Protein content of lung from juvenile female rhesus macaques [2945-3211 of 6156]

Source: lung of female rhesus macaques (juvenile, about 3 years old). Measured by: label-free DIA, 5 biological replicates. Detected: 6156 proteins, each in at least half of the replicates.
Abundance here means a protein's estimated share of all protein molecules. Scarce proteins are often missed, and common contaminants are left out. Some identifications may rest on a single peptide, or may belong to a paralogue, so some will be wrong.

rank	id	protein	abundance (ppm)	seen_in
2945	F6WLV7		11	5/5
2946	F6WK94		11	5/5
2947	ARHGAP45	Rho GTPase-activating protein 45	11	5/5
2948	A0A1D5Q8Z6		11	5/5
2949	EGK_06841	Caspase-1	11	4/5
2950	EDC4	Enhancer of mRNA-decapping protein 4	11	5/5
2951	EGK_16822	HIT domain-containing protein	11	5/5
2952	PIP4K2A	Phosphatidylinositol 5-phosphate 4-kinase type-2 alpha	11	5/5
2953	ARAP3	Arf-GAP with Rho-GAP domain, ANK repeat and PH domain-containing protein 3	11	5/5
2954	LOC717595	Metaxin-1	11	5/5
2955	OVGP1	Methylosome protein WDR77	11	5/5
2956	DDHD2	DDHD domain containing 2	11	5/5
2957	FGF2	Fibroblast growth factor	11	5/5
2958	IL1RAP	Interleukin-1 receptor accessory protein	11	5/5
2959	VTI1B	Vesicle transport through interaction with t-SNAREs 1B	11	5/5
2960	G7MIC8		11	5/5
2961	UBL5	Ubiquitin-like protein 5	11	5/5
2962	A0A1D5QPJ6		11	5/5
2963	C1H1orf198	Chromosome 1 C1orf198 homolog	11	5/5
2964	I2CYV6		11	5/5
2965	PALM	Paralemmin-1	11	5/5
2966	HMGCL	Hydroxymethylglutaryl-CoA lyase, mitochondrial	11	5/5
2967	A0A1D5QSP8		11	5/5
2968	PHF2	Lysine-specific demethylase PHF2	11	5/5
2969	A0A0H4LFP0	Immunglobulin light chain variable region	11	4/5
2970	SRRM1	Serine and arginine repetitive matrix 1	11	5/5
2971	POLR2A	DNA-directed RNA polymerase subunit	11	5/5
2972	ERICH4	2-oxoisovalerate dehydrogenase subunit alpha	11	5/5
2973	VPS51	Vacuolar protein sorting-associated protein 51 homolog	11	5/5
2974	SLC2A3	Solute carrier family 2, facilitated glucose transporter member 3	11	5/5
2975	ELP5	Elongator complex protein 5	11	5/5
2976	A0A1D5QYW4		11	5/5
2977	SEC24B	SEC24 homolog B, COPII coat complex component	11	5/5
2978	A0A1D5QTZ1		11	5/5
2979	SLC17A5	Sialin	11	5/5
2980	RAP2A	Ras-related protein Rap-2	11	5/5
2981	RFC4	Replication factor C subunit 4	11	5/5
2982	SEPTIN6	Septin	11	5/5
2983	SCAMP3	Secretory carrier-associated membrane protein	10	5/5
2984	FADD	FAS-associated death domain protein	10	5/5
2985	APLP2	Amyloid beta precursor like protein 2	10	5/5
2986	CSTF2	Cleavage stimulation factor subunit 2	10	5/5
2987	ANK3	Ankyrin 3	10	5/5
2988	MVK	Mevalonate kinase	10	5/5
2989	F6Y8E2		10	5/5
2990	SLC27A3	long-chain-fatty-acid--CoA ligase	10	5/5
2991	EGK_06790	DUF1907 domain-containing protein	10	5/5
2992	F7B2W8		10	5/5
2993	PLEK	Pleckstrin	10	5/5
2994	PKN1	Serine/threonine-protein kinase N1	10	5/5
2995	TMEM55B	Phosphatidylinositol-4,5-bisphosphate 4-phosphatase	10	5/5
2996	NEK9	Serine/threonine-protein kinase Nek9	10	5/5
2997	LTBP1	Latent-transforming growth factor beta-binding protein 1	10	5/5
2998	EFL1	Elongation factor like GTPase 1	10	5/5
2999	EDNRB	Endothelin receptor type B	10	5/5
3000	BABAM1	BRISC and BRCA1-A complex member 1	10	5/5
3001	EGK_02625	Mitochondrial antiviral-signaling protein	10	5/5
3002	ATE1	Arginyl-tRNA--protein transferase 1	10	5/5
3003	SCFD1	Sec1 family domain-containing protein 1	10	5/5
3004	VPS28	Vacuolar protein sorting-associated protein 28 homolog	10	5/5
3005	HEBP2	Heme-binding protein 2	10	5/5
3006	A0A1D5RCC9		10	5/5
3007	A0A1D5QQI5		10	4/5
3008	IQGAP2	IQ motif containing GTPase activating protein 2	10	5/5
3009	EXOC5	Exocyst complex component 5	10	5/5
3010	TNFSF10	Tumor necrosis factor ligand superfamily member	10	5/5
3011	A0A1D5Q8L9		10	5/5
3012	SLC25A20	Mitochondrial carnitine/acylcarnitine carrier protein	10	5/5
3013	IWS1	Protein IWS1 homolog	10	5/5
3014	PTPRCAP	Protein tyrosine phosphatase receptor type C associated protein	10	4/5
3015	DTNA	Dystrobrevin	10	5/5
3016	EIF2AK2	Interferon-induced, double-stranded RNA-activated protein kinase	10	5/5
3017	TMX1	Thioredoxin-related transmembrane protein 1	10	5/5
3018	A0A1D5RB34		10	5/5
3019	COASY	Bifunctional coenzyme A synthase	10	5/5
3020	CMPK2	UMP-CMP kinase 2, mitochondrial	10	5/5
3021	EGK_12521	Myocardin-related transcription factor B	10	5/5
3022	SGTA	Small glutamine-rich tetratricopeptide repeat-containing protein alpha	10	5/5
3023	SMAP2	Small ArfGAP2	10	5/5
3024	UCHL5	ubiquitinyl hydrolase 1	10	5/5
3025	MRPL17	Large ribosomal subunit protein bL17m	10	5/5
3026	NUP93	Nuclear pore complex protein Nup93	10	5/5
3027	F7C564		10	5/5
3028	CISD2	CDGSH iron-sulfur domain-containing protein 2	10	5/5
3029	ERO1A	ERO1-like protein alpha	10	5/5
3030	A0A1D5RL09		10	5/5
3031	CCDC124	Coiled-coil domain containing 124	10	5/5
3032	NUDT16L1	Tudor-interacting repair regulator protein	10	5/5
3033	F6W2W2		10	5/5
3034	EFNB1	Ephrin-B1	10	5/5
3035	EGK_21164	Ig-like domain-containing protein	10	5/5
3036	TSPAN4	Tetraspanin	10	4/5
3037	VSNL1	Visinin-like protein 1	10	5/5
3038	FOCAD	Focadhesin	10	5/5
3039	ADPGK	ADP-dependent glucokinase	10	5/5
3040	SNX18	Sorting nexin 18	10	5/5
3041	EGK_16226	RNA helicase	10	5/5
3042	SUGT1	Protein SGT1 homolog	10	5/5
3043	RAPGEF2	Rap guanine nucleotide exchange factor 2	10	5/5
3044	WASHC5	WASH complex subunit 5	10	5/5
3045	MYCBP	MYC binding protein	10	5/5
3046	NECTIN1	Nectin-1	10	5/5
3047	CYRIA	CYFIP related Rac1 interactor A	10	5/5
3048	MISP	Mitotic spindle positioning	10	5/5
3049	EGK_21273	Ig-like domain-containing protein	10	3/5
3050	DTD1	D-aminoacyl-tRNA deacylase	10	5/5
3051	VAMP7	Vesicle-associated membrane protein 7	10	5/5
3052	ARRB2	Beta-arrestin-2	10	5/5
3053	EGK_06290	RRM domain-containing protein	10	5/5
3054	EGK_07544	Reversion-inducing cysteine-rich protein with Kazal motifs	10	5/5
3055	SLC25A10	Mitochondrial dicarboxylate carrier	10	5/5
3056	EGK_06629	Nuclear pore complex protein Nup98-Nup96	10	5/5
3057	NIF3L1	NIF3-like protein 1	10	4/5
3058	SCPEP1	Carboxypeptidase	10	5/5
3059	DIP2A	Disco interacting A	10	5/5
3060	AIMP2	Aminoacyl tRNA synthase complex-interacting multifunctional protein 2	10	5/5
3061	GNG12	Guanine nucleotide-binding protein subunit gamma	10	4/5
3062	ENOPH1	Enolase-phosphatase E1	10	5/5
3063	PPP1R9B	Protein phosphatase 1 regulatory subunit 9B	10	5/5
3064	CASP3	Caspase-3	10	5/5
3065	F7HSJ3		10	5/5
3066	A0A1D5Q699		10	5/5
3067	LCMT1	Leucine carboxyl methyltransferase 1	10	5/5
3068	TBC1D24	N-acetylglucosamine-6-phosphate deacetylase	9.9	5/5
3069	EPN3	Epsin 3	9.9	5/5
3070	CD53	Tetraspanin	9.9	5/5
3071	Mamu-A4	A4 protein	9.9	4/5
3072	NOVA1	NOVA alternative splicing regulator 1	9.9	5/5
3073	ACP5	Tartrate-resistant acid phosphatase type 5	9.9	5/5
3074	RAB32	Ras-related protein Rab	9.9	5/5
3075	LRRC40	Leucine-rich repeat-containing protein 40	9.9	5/5
3076	EVL	Ena/VASP-like protein	9.9	5/5
3077	COPS6	COP9 signalosome complex subunit 6	9.9	5/5
3078	RPS6KA4	non-specific serine/threonine protein kinase	9.9	5/5
3079	F6SMC2		9.9	5/5
3080	NDRG3	NDRG family member 3	9.9	5/5
3081	PDPR	Pyruvate dehydrogenase phosphatase regulatory subunit, mitochondrial	9.9	5/5
3082	NTPCR	Cancer-related nucleoside-triphosphatase	9.9	5/5
3083	PNN	Pinin	9.9	5/5
3084	A0A1D5Q0G1		9.9	4/5
3085	MZT2B	Mitotic spindle organizing protein 2B	9.8	5/5
3086	MRPL19	Large ribosomal subunit protein bL19m	9.8	5/5
3087	BZW1	Basic leucine zipper and W2 domains 1	9.8	5/5
3088	RAB12	Ras-related protein Rab-12	9.8	5/5
3089	ANKRD44	Ankyrin repeat domain 44	9.8	5/5
3090	BTN3A3	RING-type E3 ubiquitin transferase	9.8	5/5
3091	DOCK4	Dedicator of cytokinesis protein 4	9.8	5/5
3092	ERBB2	Receptor protein-tyrosine kinase	9.8	5/5
3093	PDXDC1	Pyridoxal-dependent decarboxylase domain-containing protein 1	9.8	5/5
3094	PTPRF	Receptor-type tyrosine-protein phosphatase F	9.8	5/5
3095	SYNE2	Nesprin-2	9.8	5/5
3096	CHMP2B	Charged multivesicular body protein 2B	9.8	5/5
3097	A0A1D5RCC5		9.8	5/5
3098	A0A1D5QPI7		9.8	5/5
3099	TSFM	Elongation factor Ts, mitochondrial	9.8	5/5
3100	TNPO3	Transportin-3	9.8	5/5
3101	INPP5A	inositol-polyphosphate 5-phosphatase	9.8	5/5
3102	EGK_05659	E3 SUMO-protein ligase RanBP2	9.8	5/5
3103	MPI	Mannose-6-phosphate isomerase	9.8	5/5
3104	RPA3	Replication protein A 14 kDa subunit	9.8	5/5
3105	F7F880		9.8	5/5
3106	CSNK2A2	Casein kinase II subunit alpha	9.8	5/5
3107	H9H2S9	Ig-like domain-containing protein	9.8	5/5
3108	F7BPT8		9.8	5/5
3109	CDC42EP4	CDC42 effector protein 4	9.7	5/5
3110	F6RUW5		9.7	5/5
3111	A0A1D5R025		9.7	5/5
3112	TMX2	Thioredoxin-related transmembrane protein 2	9.7	5/5
3113	DNAJC13	DnaJ heat shock protein family (Hsp40) member C13	9.7	5/5
3114	F6Y5F5		9.7	5/5
3115	RALGAPA2	Ral GTPase activating protein catalytic subunit alpha 2	9.7	5/5
3116	IGF2BP2	Insulin-like growth factor 2 mRNA-binding protein 2	9.7	5/5
3117	DBN1	Drebrin	9.7	5/5
3118	UBLCP1	Ubiquitin-like domain-containing CTD phosphatase 1	9.7	5/5
3119	EGK_03017	CRIB domain-containing protein	9.7	5/5
3120	AFAP1	Actin filament-associated protein 1	9.7	5/5
3121	EGK_02484	E3 ubiquitin-protein ligase	9.6	5/5
3122	OSBPL11	Oxysterol-binding protein	9.6	5/5
3123	F7EVM9		9.6	5/5
3124	SEC61B	Protein transport protein Sec61 subunit beta	9.6	5/5
3125	A0A1D5QQR2		9.6	5/5
3126	ZPR1	Zinc finger protein ZPR1	9.6	5/5
3127	EGK_00830	InaD-like protein	9.6	5/5
3128	RCN1	Reticulocalbin 1	9.6	5/5
3129	EGK_00031	Hepatocyte growth factor activator serine protease	9.6	5/5
3130	GMPPB	Mannose-1-phosphate guanylyltransferase catalytic subunit beta	9.6	5/5
3131	EGK_05436	Exocyst complex component	9.6	5/5
3132	U2SURP	U2 snRNP-associated SURP motif-containing protein	9.6	5/5
3133	ACADSB	Short/branched chain specific acyl-CoA dehydrogenase, mitochondrial	9.6	5/5
3134	NUBP1	Cytosolic Fe-S cluster assembly factor NUBP1	9.6	5/5
3135	STRN3	Striatin-3	9.6	5/5
3136	EGK_05093	HCLS1-binding protein 3	9.6	5/5
3137	CYGB	Cytoglobin	9.6	5/5
3138	RPS6KA1	non-specific serine/threonine protein kinase	9.6	5/5
3139	HSPBP1	Hsp70-binding protein 1	9.6	5/5
3140	PRRC2C	Proline rich coiled-coil 2C	9.5	5/5
3141	A0A1D5R9A7		9.5	5/5
3142	F7H0J5		9.5	5/5
3143	A0A1D5R289		9.5	5/5
3144	SLC25A13	Electrogenic aspartate/glutamate antiporter SLC25A13, mitochondrial	9.5	5/5
3145	C14H11orf68	Basophilic leukemia-expressed protein Bles03	9.5	5/5
3146	A0A1D5QAC7		9.5	5/5
3147	ACSS2	Acetyl-coenzyme A synthetase, cytoplasmic	9.5	5/5
3148	UAP1	UDP-N-acetylhexosamine pyrophosphorylase	9.5	5/5
3149	A0A1D5Q4L1		9.5	5/5
3150	A0A1D5RDF7		9.5	5/5
3151	NUP37	Nucleoporin Nup37	9.5	5/5
3152	A0A1D5Q9W9		9.5	5/5
3153	A0A0H4LFI5	Immunglobulin light chain variable region	9.5	5/5
3154	EXOC1	Exocyst complex component 1	9.5	5/5
3155	PHF20L1	PHD finger protein 20-like protein 1	9.5	5/5
3156	MAGED2	MAGE family member D2	9.5	5/5
3157	ABLIM2	Actin binding LIM protein family member 2	9.4	5/5
3158	CBR4	3-oxoacyl-[acyl-carrier-protein] reductase	9.4	5/5
3159	DIAPH1	Protein diaphanous homolog 1	9.4	5/5
3160	TANC1	Protein TANC1 isoform 1	9.4	5/5
3161	LNPEP	Leucyl-cystinyl aminopeptidase	9.4	5/5
3162	CLDN7	Claudin	9.4	5/5
3163	TSPYL5	Testis-specific Y-encoded-like protein 5	9.4	5/5
3164	A0A1D5QJW4		9.4	5/5
3165	SEH1L	Nucleoporin SEH1	9.4	5/5
3166	F7HPR8		9.4	5/5
3167	GBA1	Glucosylceramidase	9.4	5/5
3168	STAMBP	STAM-binding protein	9.4	5/5
3169	GUSB	Beta-glucuronidase	9.4	5/5
3170	EGK_00034	Huntingtin	9.4	5/5
3171	ALCAM	CD166 antigen	9.4	5/5
3172	A0A1D5RCC2		9.3	5/5
3173	UBFD1	Ubiquitin domain-containing protein UBFD1	9.3	5/5
3174	A0A1D5RG25		9.3	5/5
3175	CWC15	Spliceosome-associated protein CWC15 homolog	9.3	5/5
3176	REXO2	Oligoribonuclease, mitochondrial	9.3	5/5
3177	ABCE1	ATP-binding cassette sub-family E member 1	9.3	5/5
3178	F6WI08		9.3	5/5
3179	CD163	Scavenger receptor cysteine-rich type 1 protein M130	9.3	5/5
3180	MTR	Methionine synthase	9.3	4/5
3181	A0A1D5QAY6		9.3	5/5
3182	EXOC8	Exocyst complex component 8	9.3	5/5
3183	SAT2	Spermidine/spermine N1-acetyltransferase family member 2	9.3	5/5
3184	EGK_04130	Thioredoxin reductase 1, cytoplasmic	9.3	5/5
3185	ATP11A	Phospholipid-transporting ATPase	9.3	5/5
3186	ABHD10	Palmitoyl-protein thioesterase ABHD10, mitochondrial	9.3	5/5
3187	RIPOR1	Rho family-interacting cell polarization regulator 1	9.3	5/5
3188	DGKZ	Diacylglycerol kinase	9.3	5/5
3189	A0A1D5QNV5		9.3	5/5
3190	ACAD11	Acyl-CoA dehydrogenase family member 11	9.3	5/5
3191	A0A1D5RKZ4		9.2	5/5
3192	TRAPPC6B	Trafficking protein particle complex subunit 6B	9.2	5/5
3193	DENND10	DENN domain containing 10	9.2	5/5
3194	IFI44L	Interferon-induced protein 44-like	9.2	5/5
3195	CHDH	Choline dehydrogenase	9.2	5/5
3196	SCIN	Scinderin	9.2	5/5
3197	YIPF4	Protein YIPF	9.2	5/5
3198	INF2	Inverted formin-2	9.2	5/5
3199	AMPD3	AMP deaminase	9.2	5/5
3200	P2RX4	P2X purinoceptor	9.2	5/5
3201	MMP14	Matrix metalloproteinase-14	9.2	4/5
3202	HDDC2	HD domain containing 2	9.2	5/5
3203	P2RX7	P2X purinoceptor	9.2	5/5
3204	EGK_09000	Envoplakin	9.2	5/5
3205	ITGA2	Integrin alpha-2	9.2	5/5
3206	EXOSC6	Exosome complex component MTR3	9.2	5/5
3207	STRIP1	Striatin-interacting protein 1	9.2	5/5
3208	RAB34	Ras-related protein Rab-34	9.2	5/5
3209	AKAP13	A-kinase anchor protein 13	9.2	5/5
3210	TAPBPL	Tapasin-related protein	9.2	5/5
3211	GPHN	Gephyrin	9.2	5/5